## muskelin, FI21269p1, Drosophila melanogaster

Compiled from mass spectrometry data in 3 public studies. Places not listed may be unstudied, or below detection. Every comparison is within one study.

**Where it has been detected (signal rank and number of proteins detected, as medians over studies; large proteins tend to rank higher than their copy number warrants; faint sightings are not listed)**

- S2R+ cells — rank 2900 of 4200 (1 study)

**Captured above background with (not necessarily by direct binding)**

- GFP-Muskelin pull-down vs non-transgenic control pull-down [anti-GFP pull-downs from 0-2 hour old Drosophila melanogaster embryos]: quantified only in GFP-Muskelin (n=2)
- MIM-Emerald pull-down vs yw control pull-down [anti-GFP pull-downs from salivary glands of third instar Drosophila melanogaster larvae]: 3.6x (n=4)